Gallus gallus Protein kinase domain-containing protein (CDK5)

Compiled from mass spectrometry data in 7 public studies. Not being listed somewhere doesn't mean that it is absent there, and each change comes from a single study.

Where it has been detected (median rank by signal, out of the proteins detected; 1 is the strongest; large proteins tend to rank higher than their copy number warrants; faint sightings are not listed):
* brain [no. 1500 of 6300 (1 study)]
* midbrain [no. 1800 of 5800 (1 study)]
* chondrogenic micromass culture [no. 2600 of 5900 (1 study)]
* DT40 cells [no. 2600 of 5100 (2 studies, 2500 to 2700)]
* liver [no. 3100 of 5300 (1 study)]

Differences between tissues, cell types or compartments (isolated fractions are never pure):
* migrasomes (collagen) vs cell body — Gallus gallus embryo cells — 1.4× lower (n=3)
* migrasomes (trypsin) vs cell body — Gallus gallus embryo cells — 1.7× lower (n=2)